**OSBP2 – Oxysterol-binding protein 2, Homo sapiens**

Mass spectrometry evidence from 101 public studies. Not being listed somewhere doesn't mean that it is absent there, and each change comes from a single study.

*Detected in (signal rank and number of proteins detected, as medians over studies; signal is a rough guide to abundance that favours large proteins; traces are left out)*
* bone marrow reticulocytes: #550 of 1700 (1 study)
* reticulocytes: #530 of 1200 (1 study)
* blood: #880 of 2000 (2 studies, 320 to 1400)
* sperm: #1300 of 3800 (4 studies, 580 to 2900)
* KM12C cells: #2000 of 6800 (1 study)
* CaOV3 cells: #1800 of 5000 (1 study)
* GSC456 glioblastoma stem cells: #2200 of 7000 (1 study)
* hCMEC/D3 cells: #1500 of 3200 (1 study)
* KM12SM cells: #2200 of 6700 (1 study)
* testis: #2000 of 5700 (1 study)
* skeletal muscle: #2000 of 5100 (1 study)
* KURAMOCHI cells: #2000 of 5100 (1 study)
* LS180 cells: #2900 of 11000 (1 study)
* JHOC-5 cells: #2300 of 6900 (2 studies, 2000 to 2700)
* IGROV1 cells: #2200 of 5200 (1 study)
* Purkinje cells: #1800 of 3400 (1 study)
* colorectal tumor: #3200 of 10000 (1 study)
* SK-OV-3 cells: #2200 of 4900 (1 study)
* choroid plexus organoids: #2600 of 6300 (1 study)
* OVSAHO cells: #2400 of 5000 (1 study)
* prefrontal cortex: #3400 of 8500 (1 study)
* ovarian tumor: #3500 of 8900 (1 study)
* UPMM3 cells: #2100 of 3200 (1 study)
* iPSC-derived neurons: #3000 of 6200 (2 studies, 2900 to 3000)
* A2780 cells: #3000 of 6100 (2 studies, 2800 to 3100)
* mesenchymal stem cells: #3000 of 6300 (1 study)
* LNCaP cells: #3100 of 6300 (1 study)
* SW480 cells: #3600 of 8000 (2 studies, 1800 to 5400)
* NIH:OVCAR-3 cells: #2900 of 4900 (1 study)
* MCF7 cells: #3600 of 7500 (4 studies, 1500 to 5900)
* retinal pigment epithelium: #3500 of 7100 (1 study)
* dermal fibroblasts: #3100 of 5300 (2 studies, 3000 to 3100)
* dermal microvascular endothelial cells: #3400 of 6500 (1 study)
* mature monocyte-derived dendritic cells (Homo sapiens with human herpesvirus 1): #2600 of 3800 (1 study)
* HT-29 cells: #4100 of 9400 (2 studies, 3900 to 4300)
* induced neurons: #3700 of 7600 (3 studies, 3600 to 6800)
* HFFF-TERT fibroblasts (Homo sapiens with Human betaherpesvirus 5): #3600 of 7000 (2 studies, 2900 to 4300)
* 1321N1 cells: #4600 of 11000 (1 study)
* iPSC-derived macrophages: #3200 of 5300 (1 study)
* HCT116 cells: #4100 of 8300 (3 studies, 3900 to 4600)
* iPSC-derived retinal pigment epithelium: #3900 of 7600 (1 study)
* cerebral organoids: #3800 of 6900 (2 studies, 3100 to 4400)
* ARPE-19 cells: #4100 of 8300 (1 study)
* anterior lens capsule: #3400 of 5500 (1 study)
* iPSC-derived cardiomyocytes: #4900 of 11000 (1 study)
* ES-2 cells: #3300 of 4800 (1 study)
* DAOY cells: #4000 of 7000 (1 study)
* JJN-3 cells: #4500 of 8400 (1 study)
* adrenal gland: #3900 of 6300 (1 study)
* OECM-1 cells: #4000 of 6700 (1 study)
* fibroblasts (Homo sapiens with human cytomegalovirus): #4000 of 6600 (1 study)
* MCF10A cells: #4500 of 8400 (2 studies, 4400 to 4600)
* DKFZ-BT40 cells: #3700 of 5600 (1 study)
* white matter: #4100 of 6900 (1 study)
* HEK293T cells: #4400 of 7600 (5 studies, 2700 to 4800)
* KM12 cells: #4100 of 6700 (1 study)
* DKFZ-BT66 cells: #3800 of 5700 (1 study)
* MDA-MB-468 cells: #4800 of 8800 (2 studies, 4200 to 5400)
* induced pluripotent stem cells: #4500 of 7800 (3 studies, 1700 to 6300)
* K562 cells: #4000 of 5800 (1 study)
* DLD-1 cells: #5000 of 8900 (3 studies, 2700 to 5200)
* cultured breast cell line: #4500 of 6900 (1 study)
* prostate cancer organoids: #4600 of 7100 (1 study)
* lung: #5000 of 8300 (2 studies, 3500 to 6500)
* U2OS cells: #4700 of 6700 (3 studies, 4300 to 5300)
* medulloblastoma: #5000 of 7700 (2 studies, 4500 to 5600)
* SW1463 cells: #5300 of 8600 (1 study)
* Huh7 cells: #5400 of 8600 (2 studies, 4300 to 6400)
* prostate cancer cells: #5800 of 9600 (1 study)
* iPSC-derived dopaminergic neurons: #5500 of 8800 (1 study)
* SNU-C5 cells: #5300 of 8000 (1 study)
* SNU-C5 cells (Homo sapiens with Escherichia coli): #5700 of 9100 (1 study)
* HMC3 cells: #5400 of 8200 (1 study)
* MIA PaCa-2 cells: #5700 of 8600 (1 study)
* lymphoma cell lines: #5900 of 9100 (1 study)
* medulloblastoma tumor: #5700 of 8300 (1 study)
* PC-3 cells: #5900 of 9000 (1 study)
* PSN1 cells: #6000 of 8900 (1 study)
* COR-L24 cells: #5900 of 8500 (1 study)
* NCI-H660 cells: #6400 of 9500 (1 study)
* Merkel cell carcinoma xenograft tumor (Homo sapiens with Mus musculus): #6800 of 11000 (1 study)

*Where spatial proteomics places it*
* cytosol: NCI-H2009 cells

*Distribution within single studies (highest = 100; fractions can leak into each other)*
* SUM149PT cells 100, HCC1143 cells 81, MCF7 cells 52, HCC1419 cells 48, down to CAL-51 cells 25
* MDA-MB-468 cells 100, HCC2157 cells 56, HCC1599 cells 39, HCC1937 cells 36, down to BT-549 cells 27
* bone marrow reticulocytes 100, reticulocytes 53, red blood cells 7

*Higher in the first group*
* 5 µM cvxIAA (3 h) vs DMSO (3 h) — human A431 Sac1-degron cells — 3.1-fold (n=3)
* doxycycline-induced EWSR1-FLI1 knockdown vs untreated — human CHLA-10 Ewing sarcoma cells with doxycycline-inducible EWSR1-FLI1 shRNA — 1.5-fold (n=3)
* cortical organoids (BrainPhys medium) vs undifferentiated iPSCs — 10-week cortical organoids differentiated from human induced pluripotent stem cells vs human induced pluripotent stem cells (UCLiOO017-A-1 line) — quantified only in BrainPhys organoid (n=3)
* Torin plus ATR inhibitor vs Torin alone — cultured human cells (FamC set) — 1.3-fold (n=4)
* Torin plus ATR inhibitor vs Torin alone — cultured human cells (FamB set) — 1.4-fold (n=4)
* polychromatophilic stage vs late basophilic stage — FACS-sorted erythroid cells from in vitro differentiation of human CD34+ hematopoietic stem and progenitor cells — 2.3-fold (n=4)
* orthochromatic stage vs polychromatophilic stage — FACS-sorted erythroid cells from in vitro differentiation of human CD34+ hematopoietic stem and progenitor cells — 2.5-fold (n=4)
* YRDC knockdown vs control knockdown, both in high threonine medium — human GSC456 glioblastoma stem cells — 1.8-fold (n=4)
* Ngn2-induced neurons (18 days) vs hiPSCs — human hiPSC-derived Ngn2-induced neurons vs human hiPSCs — 8.4-fold (n=2)
* day 7 of neuronal induction vs undifferentiated iPSCs — human iPSC-derived cells carrying doxycycline-inducible NGN2, cultured feeder-free — 1.6-fold (n=3)
* day 14 of neuronal induction vs undifferentiated iPSCs — human iPSC-derived cells carrying doxycycline-inducible NGN2, cultured feeder-free — 1.6-fold (n=3)
* erdafitinib-resistant vs parental — human JMSU1 bladder cancer cells — 1.7-fold (n=3)
* TGF-β1 vs untreated — conditioned medium of human LX-2 hepatic stellate cell line — 2.3-fold (n=4)
* palbociclib (7 days) vs DMSO, in serum-containing medium — human MDA-MB-231 breast cancer cells — 1.5-fold (n=2)
* RMC-7977 (168 h) vs DMSO — human PANC-1 pancreatic cancer cells — 1.7-fold (n=3)
* PC3 prostate cancer cells vs benign RWPE-1 cells, both in MEM — human PC3 prostate cancer cells vs human RWPE-1 benign prostate epithelial cells — quantified only in PC3 (n=3)
* SW620 vs SW480 cells — human SW620 colorectal adenocarcinoma cells vs human SW480 colorectal adenocarcinoma cells — 1.6-fold (n=3)

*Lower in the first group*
* cerebral amyloid angiopathy vs non-demented controls (Braak 0-3) — frontal cortex tissue homogenates from human donors — 2-fold (n=5)
* hypoxia (1% O2, 1 week) vs normoxia (21% O2) — human HEK293 wild-type cells — 1.7-fold (n=3)
* imatinib-resistant ImR vs parental K562, both drug-free — human K562 chronic myeloid leukemia cells and their imatinib-resistant derivative ImR — 2.3-fold (n=4)
* differentiation day 2 (48 h) vs proliferating myoblasts (day -1) — immortalized human KM155C25 skeletal muscle satellite cells — 1.5-fold (n=3)
* differentiation day 3 (72 h) vs proliferating myoblasts (day -1) — immortalized human KM155C25 skeletal muscle satellite cells — 1.7-fold (n=3)
* differentiation day 4 (96 h) vs proliferating myoblasts (day -1) — immortalized human KM155C25 skeletal muscle satellite cells — 1.6-fold (n=3)
* erythrocytes vs circulating reticulocytes — human erythrocytes isolated from peripheral blood vs human circulating reticulocytes isolated from peripheral blood — 6.3-fold (n=4)
* 48 h after enzymatic dissociation vs undissociated monolayer — human induced pluripotent stem cell-derived retinal pigment epithelium monolayers — 1.4-fold (n=3)
* TBXT-inhibiting DARPin D4 vs control DARPin E3_5, both with non-targeting sgRNA — human UM-Chor1 chordoma cells expressing Cas9 — 1.9-fold (n=3)